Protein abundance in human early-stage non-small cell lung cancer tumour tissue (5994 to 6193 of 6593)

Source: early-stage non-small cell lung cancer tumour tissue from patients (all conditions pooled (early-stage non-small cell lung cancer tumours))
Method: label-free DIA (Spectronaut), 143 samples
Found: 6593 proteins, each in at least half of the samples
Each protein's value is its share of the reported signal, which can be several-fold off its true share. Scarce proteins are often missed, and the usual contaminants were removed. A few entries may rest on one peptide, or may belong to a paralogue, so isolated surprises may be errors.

JMJD7 (Bifunctional peptidase and (3S)-lysyl hydroxylase JMJD7): 2.6 ppm, found in 130 of 143; SPINT2 (Kunitz-type protease inhibitor 2): 2.6 ppm, found in 140 of 143; UCK1 (Uridine-cytidine kinase 1): 2.6 ppm; CYP7B1 (Cytochrome P450 7B1): 2.5 ppm, found in 141 of 143; GRB7 (Growth factor receptor-bound protein 7): 2.5 ppm, found in 140 of 143; MISP3 (Uncharacterized protein MISP3): 2.5 ppm, found in 127 of 143; OAF (Out at first protein homolog): 2.5 ppm, found in 127 of 143; TANC1 (Protein TANC1): 2.5 ppm.
HMCES (Abasic site processing protein HMCES): 2.5 ppm; ADCK5 (Uncharacterized aarF domain-containing protein kinase 5): 2.5 ppm, found in 127 of 143; PPIE (Peptidyl-prolyl cis-trans isomerase E): 2.5 ppm, found in 138 of 143; RIOK3 (Serine/threonine-protein kinase RIO3): 2.5 ppm, found in 142 of 143; FGD4 (FYVE, RhoGEF and PH domain-containing protein 4): 2.5 ppm, found in 142 of 143; APBB1 (Amyloid beta precursor protein binding family B member 1): 2.5 ppm, found in 140 of 143; TTC39A (Tetratricopeptide repeat protein 39A): 2.5 ppm, found in 127 of 143; GNA14 (Guanine nucleotide-binding protein subunit alpha-14): 2.5 ppm, found in 135 of 143.
SELPLG (P-selectin glycoprotein ligand 1): 2.5 ppm, found in 122 of 143; RTN1 (Reticulon-1): 2.5 ppm, found in 132 of 143; DMAP1 (DNA methyltransferase 1-associated protein 1): 2.5 ppm, found in 142 of 143; DOCK6 (Dedicator of cytokinesis protein 6): 2.5 ppm, found in 142 of 143; IRF8 (Interferon regulatory factor 8): 2.5 ppm, found in 137 of 143; MS4A6A (Membrane-spanning 4-domains subfamily A member 6A): 2.5 ppm, found in 140 of 143; AKT1 (RAC-alpha serine/threonine-protein kinase): 2.5 ppm, found in 137 of 143; LILRA6 (Leukocyte immunoglobulin-like receptor subfamily A member 6): 2.4 ppm, found in 142 of 143.
SLC38A2 (Sodium-coupled neutral amino acid symporter 2): 2.4 ppm, found in 138 of 143; SMAD5 (Mothers against decapentaplegic homolog 5): 2.4 ppm, found in 139 of 143; PLK1 (Serine/threonine-protein kinase PLK1): 2.4 ppm, found in 142 of 143; ATP6V0A2 (V-type proton ATPase 116 kDa subunit a 2): 2.4 ppm, found in 132 of 143; LPGAT1 (Acyl-CoA:lysophosphatidylglycerol acyltransferase 1): 2.4 ppm, found in 138 of 143; ITPRIP (Inositol 1,4,5-trisphosphate receptor-interacting protein): 2.4 ppm, found in 132 of 143; CNOT8 (CCR4-NOT transcription complex subunit 8): 2.4 ppm, found in 141 of 143; PBLD (Phenazine biosynthesis-like domain-containing protein): 2.4 ppm, found in 140 of 143.
UNK (RING finger protein unkempt homolog): 2.4 ppm; IFT20 (Intraflagellar transport protein 20 homolog): 2.4 ppm, found in 136 of 143; MRPS34 (Small ribosomal subunit protein mS34): 2.4 ppm, found in 137 of 143; MTFR1 (Mitochondrial fission regulator 1): 2.4 ppm, found in 141 of 143; SQLE (Squalene monooxygenase): 2.4 ppm, found in 133 of 143; VARS2: 2.4 ppm, found in 137 of 143; DNMT3A (DNA (cytosine-5)-methyltransferase 3A): 2.4 ppm, found in 133 of 143; NIPBL (Nipped-B-like protein): 2.4 ppm, found in 142 of 143.
DERL3 (Derlin-3): 2.4 ppm, found in 132 of 143; ENOSF1 (Mitochondrial enolase superfamily member 1): 2.4 ppm, found in 139 of 143; GJA1 (Gap junction alpha-1 protein): 2.4 ppm, found in 137 of 143; ZG16 (Zymogen granule membrane protein 16): 2.4 ppm, found in 117 of 143; VPS13A (Intermembrane lipid transfer protein VPS13A): 2.4 ppm, found in 140 of 143; FASTKD2 (FAST kinase domain-containing protein 2, mitochondrial): 2.4 ppm, found in 141 of 143; ADAMTS4 (A disintegrin and metalloproteinase with thrombospondin motifs 4): 2.4 ppm, found in 141 of 143; PREPL (Prolyl endopeptidase-like): 2.4 ppm, found in 142 of 143.
PRG4 (Proteoglycan 4): 2.4 ppm, found in 141 of 143; ATP13A3 (Polyamine-transporting ATPase 13A3): 2.4 ppm, found in 142 of 143; CORO2B (Coronin-2B): 2.4 ppm, found in 140 of 143; BTBD17 (BTB/POZ domain-containing protein 17): 2.4 ppm, found in 101 of 143; ENDOG (Endonuclease G, mitochondrial): 2.3 ppm, found in 134 of 143; LDAF1 (Lipid droplet assembly factor 1): 2.3 ppm, found in 133 of 143; HVCN1 (Voltage-gated hydrogen channel 1): 2.3 ppm, found in 135 of 143; CFHR3 (Complement factor H-related protein 3): 2.3 ppm, found in 114 of 143.
SERPINB10 (Serpin B10): 2.3 ppm, found in 142 of 143; NOTCH3 (Neurogenic locus notch homolog protein 3): 2.3 ppm, found in 142 of 143; AKR1C4 (Aldo-keto reductase family 1 member C4): 2.3 ppm, found in 128 of 143; IQGAP3 (Ras GTPase-activating-like protein IQGAP3): 2.3 ppm, found in 135 of 143; KIT (Mast/stem cell growth factor receptor Kit): 2.3 ppm, found in 142 of 143; ZSWIM8 (Zinc finger SWIM domain-containing protein 8): 2.3 ppm, found in 141 of 143; MBIP (MAP3K12-binding inhibitory protein 1): 2.3 ppm, found in 141 of 143; ZC3HAV1L (Zinc finger CCCH-type antiviral protein 1-like): 2.3 ppm, found in 132 of 143.
TSEN34 (tRNA-splicing endonuclease subunit Sen34): 2.3 ppm, found in 137 of 143; LYPD3 (Ly6/PLAUR domain-containing protein 3): 2.3 ppm, found in 137 of 143; COL8A2 (Collagen alpha-2(VIII) chain): 2.3 ppm, found in 119 of 143; ARMCX2 (Armadillo repeat-containing X-linked protein 2): 2.3 ppm, found in 136 of 143; NFX1 (Transcriptional repressor NF-X1): 2.3 ppm, found in 139 of 143; HSD17B7 (3-keto-steroid reductase/17-beta-hydroxysteroid dehydrogenase 7): 2.3 ppm, found in 137 of 143; MRPL33 (Large ribosomal subunit protein bL33m): 2.3 ppm, found in 141 of 143; QTRT2 (Queuine tRNA-ribosyltransferase accessory subunit 2): 2.3 ppm, found in 138 of 143.
GIPC3 (PDZ domain-containing protein GIPC3): 2.3 ppm, found in 137 of 143; TOP2A (DNA topoisomerase 2-alpha): 2.3 ppm, found in 124 of 143; KEAP1 (Kelch-like ECH-associated protein 1): 2.2 ppm, found in 137 of 143; XPO6 (Exportin-6): 2.2 ppm, found in 139 of 143; AGAP3 (Arf-GAP with GTPase, ANK repeat and PH domain-containing protein 3): 2.2 ppm, found in 135 of 143; DCUN1D5 (DCN1-like protein 5): 2.2 ppm, found in 142 of 143; MARK3 (MAP/microtubule affinity-regulating kinase 3): 2.2 ppm; TCAF1 (TRPM8 channel-associated factor 1): 2.2 ppm, found in 140 of 143.
FARP2 (FERM, ARHGEF and pleckstrin domain-containing protein 2): 2.2 ppm, found in 141 of 143; GSK3A (Glycogen synthase kinase-3 alpha): 2.2 ppm, found in 139 of 143; LOXL2 (Lysyl oxidase homolog 2): 2.2 ppm, found in 136 of 143; PTPN13 (Tyrosine-protein phosphatase non-receptor type 13): 2.2 ppm, found in 132 of 143; STX16 (Syntaxin-16): 2.2 ppm, found in 142 of 143; TXNIP (Thioredoxin-interacting protein): 2.2 ppm, found in 138 of 143; RAB3IP (Rab-3A-interacting protein): 2.2 ppm; INTS5 (Integrator complex subunit 5): 2.2 ppm, found in 142 of 143.
POU2F1 (POU domain, class 2, transcription factor 1): 2.2 ppm, found in 142 of 143; PRKAB2 (5'-AMP-activated protein kinase subunit beta-2): 2.2 ppm, found in 130 of 143; USP8 (Ubiquitin carboxyl-terminal hydrolase 8): 2.2 ppm, found in 138 of 143; LTV1 (Protein LTV1 homolog): 2.2 ppm, found in 139 of 143; TMEM63B (Mechanosensitive cation channel TMEM63B): 2.2 ppm, found in 142 of 143; IGSF8 (Immunoglobulin superfamily member 8): 2.2 ppm, found in 142 of 143; HAX1 (HCLS1-associated protein X-1): 2.2 ppm, found in 129 of 143; HEATR6 (HEAT repeat-containing protein 6): 2.2 ppm, found in 137 of 143.
ANTXR1 (Anthrax toxin receptor 1): 2.2 ppm, found in 141 of 143; MFN1 (Mitofusin-1): 2.2 ppm, found in 140 of 143; FCRL5 (Fc receptor-like protein 5): 2.2 ppm, found in 140 of 143; ANXA13 (Annexin A13): 2.2 ppm, found in 139 of 143; CAMSAP2 (Calmodulin-regulated spectrin-associated protein 2): 2.2 ppm, found in 137 of 143; GGT7 (Glutathione hydrolase 7): 2.2 ppm, found in 141 of 143; PGC (Gastricsin): 2.2 ppm, found in 135 of 143; TSPAN7 (Tetraspanin-7): 2.2 ppm, found in 129 of 143.
ENO3 (Beta-enolase): 2.2 ppm, found in 136 of 143; CD84 (SLAM family member 5): 2.2 ppm, found in 139 of 143; WWC3 (Protein WWC3): 2.2 ppm, found in 140 of 143; LRP10 (Low-density lipoprotein receptor-related protein 10): 2.2 ppm, found in 142 of 143; RRM2 (Ribonucleoside-diphosphate reductase subunit M2): 2.1 ppm, found in 136 of 143; SHARPIN (Sharpin): 2.1 ppm; FRZB (Secreted frizzled-related protein 3): 2.1 ppm, found in 134 of 143; CCM2 (Cerebral cavernous malformations 2 protein): 2.1 ppm, found in 132 of 143.
PGGHG (Protein-glucosylgalactosylhydroxylysine glucosidase): 2.1 ppm, found in 142 of 143; SCYL3 (Protein-associating with the carboxyl-terminal domain of ezrin): 2.1 ppm, found in 141 of 143; TM7SF3 (Transmembrane 7 superfamily member 3): 2.1 ppm, found in 142 of 143; TAOK1 (Serine/threonine-protein kinase TAO1): 2.1 ppm, found in 142 of 143; ADIRF (Adipogenesis regulatory factor): 2.1 ppm, found in 139 of 143; VANGL1 (Vang-like protein 1): 2.1 ppm, found in 136 of 143; GPN1 (GPN-loop GTPase 1): 2.1 ppm, found in 138 of 143; RASA3 (Ras GTPase-activating protein 3): 2.1 ppm, found in 137 of 143.
ADAMDEC1 (ADAM DEC1): 2.1 ppm, found in 139 of 143; DOHH (Deoxyhypusine hydroxylase): 2.1 ppm, found in 140 of 143; LLGL1 (Lethal(2) giant larvae protein homolog 1): 2.1 ppm, found in 137 of 143; PRKAR2B (cAMP-dependent protein kinase type II-beta regulatory subunit): 2.1 ppm, found in 138 of 143; ZYG11B (Protein zyg-11 homolog B): 2.1 ppm, found in 139 of 143; RPF2 (Ribosome production factor 2 homolog): 2.1 ppm, found in 140 of 143; APOL3 (Apolipoprotein L3): 2.1 ppm, found in 140 of 143; IL33 (Interleukin-33): 2.1 ppm, found in 129 of 143.
MPHOSPH10 (U3 small nucleolar ribonucleoprotein protein MPP10): 2.1 ppm, found in 138 of 143; PRKACB (cAMP-dependent protein kinase catalytic subunit beta): 2.1 ppm, found in 140 of 143; B4GAT1 (Beta-1,4-glucuronyltransferase 1): 2.1 ppm, found in 139 of 143; FKBP14 (Peptidyl-prolyl cis-trans isomerase FKBP14): 2.1 ppm, found in 135 of 143; SPP2 (Secreted phosphoprotein 24): 2.1 ppm, found in 133 of 143; SEMA3B (Semaphorin-3B): 2 ppm; LETMD1 (LETM1 domain-containing protein 1): 2 ppm, found in 142 of 143; CLCA1 (Calcium-activated chloride channel regulator 1): 2 ppm, found in 138 of 143.
NFU1 (NFU1 iron-sulfur cluster scaffold homolog, mitochondrial): 2 ppm, found in 138 of 143; GPC6 (Glypican-6): 2 ppm, found in 131 of 143; ADGRG6 (Adhesion G-protein coupled receptor G6): 2 ppm, found in 138 of 143; SNX13 (Sorting nexin-13): 2 ppm, found in 122 of 143; ZMYND8 (MYND-type zinc finger-containing chromatin reader ZMYND8): 2 ppm, found in 140 of 143; UHRF2 (E3 ubiquitin-protein ligase UHRF2): 2 ppm, found in 140 of 143; CEP97 (Centrosomal protein of 97 kDa): 2 ppm, found in 142 of 143; AKR7A3 (Aldo-keto reductase family 7 member A3): 2 ppm, found in 124 of 143.
PAFAH2 (Platelet-activating factor acetylhydrolase 2, cytoplasmic): 2 ppm, found in 138 of 143; NLRP2 (NACHT, LRR and PYD domains-containing protein 2): 2 ppm, found in 136 of 143; TMEM168 (Transmembrane protein 168): 2 ppm, found in 140 of 143; CYP4X1 (Cytochrome P450 4X1): 2 ppm, found in 140 of 143; DNAJB13 (DnaJ homolog subfamily B member 13): 2 ppm, found in 121 of 143; APLP2 (Amyloid beta precursor like protein 2): 2 ppm, found in 133 of 143; MPZL1 (Myelin protein zero-like protein 1): 2 ppm, found in 138 of 143; DHRS9 (Dehydrogenase/reductase SDR family member 9): 2 ppm, found in 125 of 143.
C4BPB (C4b-binding protein beta chain): 2 ppm, found in 134 of 143; HAPLN3 (Hyaluronan and proteoglycan link protein 3): 2 ppm, found in 141 of 143; COIL (Coilin): 2 ppm, found in 136 of 143; FAT2 (Protocadherin Fat 2): 2 ppm, found in 142 of 143; LGALS4 (Galectin-4): 2 ppm, found in 137 of 143; HLA-DOA (HLA class II histocompatibility antigen, DO alpha chain): 2 ppm, found in 142 of 143; SARM1 (NAD(+) hydrolase SARM1): 2 ppm, found in 140 of 143; RAPGEF2 (Rap guanine nucleotide exchange factor 2): 2 ppm.
DPYSL5 (Dihydropyrimidinase-related protein 5): 2 ppm, found in 135 of 143; STAP2 (Signal-transducing adaptor protein 2): 2 ppm, found in 136 of 143; ALOX15 (Polyunsaturated fatty acid lipoxygenase ALOX15): 1.9 ppm, found in 129 of 143; MAT1A (S-adenosylmethionine synthase isoform type-1): 1.9 ppm, found in 114 of 143; ITGB8 (Integrin beta-8): 1.9 ppm, found in 105 of 143; IVL (Involucrin): 1.9 ppm, found in 142 of 143; TRAF2 (TNF receptor-associated factor 2): 1.9 ppm, found in 130 of 143; IGKV2D-28 (Immunoglobulin kappa variable 2D-28): 1.9 ppm, found in 131 of 143.
TOP3B (DNA topoisomerase 3-beta-1): 1.9 ppm, found in 141 of 143; CROT (Peroxisomal carnitine O-octanoyltransferase): 1.9 ppm, found in 128 of 143; SHROOM2 (Protein Shroom2): 1.9 ppm, found in 139 of 143; ZAP70 (Tyrosine-protein kinase ZAP-70): 1.9 ppm, found in 140 of 143; TMOD2 (Tropomodulin-2): 1.9 ppm, found in 136 of 143; DUOX1 (Dual oxidase 1): 1.9 ppm, found in 141 of 143; B3GNT2 (N-acetyllactosaminide beta-1,3-N-acetylglucosaminyltransferase 2): 1.9 ppm, found in 140 of 143; ABCB1 (ATP-dependent translocase ABCB1): 1.9 ppm, found in 139 of 143.
ITLN1 (Intelectin-1): 1.9 ppm, found in 138 of 143; SCARB1 (Scavenger receptor class B member 1): 1.9 ppm, found in 138 of 143; TBC1D24 (TBC1 domain family member 24): 1.9 ppm, found in 139 of 143; CPEB4 (Cytoplasmic polyadenylation element-binding protein 4): 1.9 ppm, found in 142 of 143; VPS33A (Vacuolar protein sorting-associated protein 33A): 1.9 ppm, found in 141 of 143; GGACT (Gamma-glutamylaminecyclotransferase): 1.9 ppm, found in 141 of 143; UHRF1 (E3 ubiquitin-protein ligase UHRF1): 1.9 ppm, found in 127 of 143; ACOX2 (Peroxisomal acyl-coenzyme A oxidase 2): 1.9 ppm, found in 141 of 143.
HEPH (Hephaestin): 1.9 ppm, found in 141 of 143; SLC14A2 (Urea transporter 2): 1.9 ppm, found in 134 of 143; P4HTM (Transmembrane prolyl 4-hydroxylase): 1.9 ppm, found in 132 of 143; MRPS21 (Small ribosomal subunit protein bS21m): 1.9 ppm, found in 142 of 143; CLEC14A (C-type lectin domain family 14 member A): 1.9 ppm, found in 141 of 143; ARL2BP (ADP-ribosylation factor-like protein 2-binding protein): 1.9 ppm, found in 139 of 143; PTPRG (Receptor-type tyrosine-protein phosphatase gamma): 1.9 ppm, found in 140 of 143; HUS1 (Checkpoint protein HUS1): 1.9 ppm.
COL11A1 (Collagen alpha-1(XI) chain): 1.9 ppm, found in 142 of 143; CXCL17 (C-X-C motif chemokine 17): 1.8 ppm, found in 129 of 143; ITPKB (Inositol-trisphosphate 3-kinase B): 1.8 ppm, found in 136 of 143; FGFBP1 (Fibroblast growth factor-binding protein 1): 1.8 ppm, found in 134 of 143; PTGS2 (Prostaglandin G/H synthase 2): 1.8 ppm, found in 129 of 143; SEMA4A (Semaphorin-4A): 1.8 ppm, found in 136 of 143; SH3GL2 (Endophilin-A1): 1.8 ppm, found in 139 of 143; DCTN5 (Dynactin subunit 5): 1.8 ppm.